**Chlorocebus sabaeus SUCLG2 (Succinate--CoA ligase)**

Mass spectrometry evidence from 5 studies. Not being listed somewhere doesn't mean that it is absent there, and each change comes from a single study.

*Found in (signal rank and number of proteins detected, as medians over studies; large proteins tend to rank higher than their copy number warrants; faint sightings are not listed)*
• Vero E6 cells (Chlorocebus sabaeus with Severe acute respiratory syndrome coronavirus 2) — no. 920 of 4300 (4 studies, 600 to 1200)
• COS-7 cells — no. 1600 of 7900 (1 study)
• Vero E6 cells — no. 1400 of 5100 (2 studies, 1400 to 1500)